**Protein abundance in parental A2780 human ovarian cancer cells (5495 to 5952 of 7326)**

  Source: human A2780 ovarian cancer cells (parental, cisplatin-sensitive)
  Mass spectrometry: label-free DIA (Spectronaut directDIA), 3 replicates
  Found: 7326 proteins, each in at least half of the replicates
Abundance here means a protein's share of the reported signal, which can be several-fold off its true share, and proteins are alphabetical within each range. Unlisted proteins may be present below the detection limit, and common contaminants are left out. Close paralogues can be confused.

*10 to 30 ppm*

  AAMDC
  ABCB6
  ABHD5
  ACTR5
  AGTPBP1
  AKAP11
  ALG1
  ANAPC10
  ANKRD54
  APLP2
  ASPM
  ATF7
  ATP2C1
  B4GALT7
  BAP1
  BLM
  BLTP3B
  BMP2K
  BORCS8
  BRF1
  BRI3
  BRMS1
  BSDC1
  CCDC106
  CDC42EP2
  CDK5RAP2
  CDK8
  CDKN2C
  CDS2
  CEP162
  CHN1
  CKAP2
  CLCN7
  COL1A1
  COX6A1
  CRIM1
  CSNK1G2
  CTNNAL1
  DHX40
  DMAC2L
  DOCK9
  DPF2
  DST
  DUSP6
  EMC6
  EOGT
  EPC2
  ESRP2
  FAM170A
  FAM185A
  FBN2
  FBXL15
  FBXO9
  FCSK
  FHIT
  FKBPL
  FNDC3B
  GALNT4
  GBP4
  GFER
  GFOD2
  GGNBP2
  GGT1
  GORAB
  GPC5
  GPR89A/GPR89B
  GTPBP8
  GUF1
  GYG2
  H2BK1
  HABP4
  HAUS3
  HMGN4
  HMOX1
  HOXC9
  HSPG2
  HYCC1
  ICE2
  IFI30
  INPP5B
  KANK4
  KANSL3
  KAT6A
  KDM3A
  KDM8
  KIF23
  KLF3
  KRAS
  LIMD2
  LYRM1
  LZTS2
  MAD2L1BP
  MAD2L2
  MAF1
  MAPKAPK5
  MCEE
  MGRN1
  MID1IP1
  MIDEAS
  MLLT10
  MLYCD
  MND1
  MOB2
  MSL2
  MTMR3
  N4BP2
  NDUFAF6
  NF1
  NFATC3
  NFKBIE
  NHERF2
  NR2C2
  NRDE2
  NSRP1
  NUDT12
  NUDT14
  OBSL1
  OIP5
  OSBPL8
  PCYOX1L
  PGR
  PITPNC1
  PKNOX1
  PLEKHA8P1/PLEKHA8
  PLEKHF1
  PLOD2
  PLP2
  POLK
  POLR1H
  PTAR1
  PTDSS1
  PTPN9
  PTPRF
  R3HDM1
  RABAC1
  RAD51C
  RELB
  RFX1
  RMI1
  RNASEH1
  RNF123
  RPP21
  RPUSD4
  SACS
  SARDH
  SCAF1
  SCAMP2
  SEMA6B
  SIK2
  SIRPA/SIRPB1
  SLC38A2
  SLC7A6OS
  SMARCD3
  SNX33
  SOCS6
  SOX15
  SP1
  SPART
  SPECC1
  SREK1IP1
  STK38L
  STX4
  SUPT20H
  SYNGR3
  TAF11L14
  TAF9B
  TANC1
  TCEA2
  TEDC1
  TEFM
  TENT4B
  TIMM29
  TMEM192
  TMEM205
  TMEM256
  TMEM87B
  TRADD
  TRAM1
  TSC22D2
  TTF1
  TWIST1
  UNC119
  UQCC3
  USP1
  VPS54
  WARS2
  WASH6P
  ZNF146
  ZNF668
  ZNF689
  ZNHIT3

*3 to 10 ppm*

  ABCB10
  ABCB7
  ABCC4
  ACAD10
  ACTR6
  ADAT3
  AHNAK2
  AKAP9
  ALS2
  AMBRA1
  AMER1
  AMMECR1L
  ANKMY1
  AP5Z1
  ARHGEF18
  ARMCX2
  ARMH3
  ARVCF
  ATP13A1
  ATRN
  AUP1
  BACH1
  BANP
  BCL2L12
  BCL7A
  BCORL1
  BRD9
  CABIN1
  CALCOCO1
  CASP2
  CASZ1
  CBR3
  CCDC138
  CCDC18
  CCDC32
  CD59
  CD99
  CDC25B
  CDC37L1
  CDCP1
  CDR2L
  CFAP36
  CFAP97
  CLN3
  CLPTM1
  CLTCL1
  CNTRL
  COMMD7
  COX11
  COX7B
  CST3
  CTAGE1
  CWC25
  D2HGDH
  DALRD3
  DGCR8
  DHCR24
  DMXL1
  DNAJB2
  DNM3
  DPH7
  DPYSL4
  DXO
  EFR3A
  ELF1
  EPHB4
  EPS8L1
  ESYT2
  EVI5
  EXT2
  FAAP20
  FAM76A
  FAM76B
  FAM86B2/FAM86B1
  FANCG
  FBXW8
  FGFR1OP2
  FIGN
  FIZ1
  FUCA2
  GANC
  GGACT
  GID4
  GNB4
  GOLGA7
  GOLGA8A
  GPN2
  GPR107
  GTF2H2C
  GTSE1
  H1-6
  HEATR5A
  HELB
  HJURP
  HRC
  HUS1
  ID4
  IFT80
  IFT88
  IGSF3
  ING1
  INO80
  INPP4B
  INPP5K
  INSR
  IQSEC2
  IRAK1
  ITPKA
  KBTBD7
  KCTD9
  KIAA0930
  KIF13A
  KLHL13
  LAMA5
  LEMD2
  LIN54
  LIN9
  LPIN1
  LRR1
  MAGI1
  MAML1
  MAN1B1
  MAP4K3
  MBOAT7
  MCRS1
  MED9
  MICALL1
  MIF4GD
  MMP3
  MNT
  MPP1
  MT-CO3
  MTFMT
  MYO18A
  MYO9B
  NADK
  NCS1
  NDEL1
  NFATC4
  NFYA
  NOTCH2
  NOTCH3
  NOVA2
  NR2C1
  NT5C3A
  NTAN1
  OSTF1
  PALLD
  PARVA
  PCGF3
  PCNT
  PGGHG
  PGS1
  PIAS1
  PIK3C2B
  PIK3CA
  PITPNM1
  PLAUR
  PLEKHG3
  PLGRKT
  PLTP
  POU3F2
  PPP1R1C
  PPP1R35
  PPP3R1
  PRDM10
  PRKAR1B
  PRKRIP1
  PROCR
  PYROXD1
  QPCTL
  RAPGEF1
  RAPH1
  RBMXL2
  RICTOR
  ROBO1
  ROGDI
  RP9
  RPAP2
  RRAGA
  RRAS2
  RUFY2
  RUSC1
  RYBP
  SAV1
  SBF1
  SDHAF4
  SENP5
  SERINC1
  SHFL
  SLC15A4
  SLC25A32
  SLC30A6
  SPA17
  SPICE1
  SRSF12
  STARD4
  STEAP3
  STK32C
  STYX
  SYF2
  TAB2
  TAF5
  TANC2
  TBC1D10B
  TCF7/TCF7L1/TCF7L2/…
  TDRKH
  TDRP
  TENT2
  TEPSIN
  TLK1
  TM7SF3
  TMEM106B
  TNFRSF10B
  TNIP1
  TNRC6C
  TOM1L2
  TRAF3IP1
  TRAF6
  TRAPPC10
  TRERF1
  TRIM3
  TSPAN13
  TSPAN14
  TSPYL1
  TTC17
  TTC19
  TULP3
  TUT7
  TXNDC16
  UBAC2
  UBIAD1
  UBR2
  UBXN6
  UCKL1
  UPRT
  UQCC6
  USP42
  VAV2
  VPS13A
  VPS50
  VRK3
  VWA1
  WASHC2C
  WDFY3
  WDR19
  WDR37
  WEE1
  WWP2
  WWTR1
  XIRP2
  XPR1
  YIPF5
  ZBTB9
  ZC3H8
  ZCCHC17
  ZDHHC5
  ZEB1
  ZFAND3
  ZFP2
  ZKSCAN1
  ZNF330
  ZNF48
  ZNF511
  ZNF639
  ZNF740
  ZPLD1